== GSTM4 – Glutathione S-transferase mu 4, Chlorocebus sabaeus ==

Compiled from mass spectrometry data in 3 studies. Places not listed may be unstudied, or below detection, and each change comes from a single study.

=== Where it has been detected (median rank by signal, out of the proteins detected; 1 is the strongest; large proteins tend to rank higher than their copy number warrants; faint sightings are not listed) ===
Vero E6 cells; #1100 of 5100 (2 studies, 680 to 1500)
Vero E6 cells (Chlorocebus sabaeus with Severe acute respiratory syndrome coronavirus 2); #1600 of 5200 (2 studies, 730 to 2400)
COS-7 cells; #3300 of 7900 (1 study)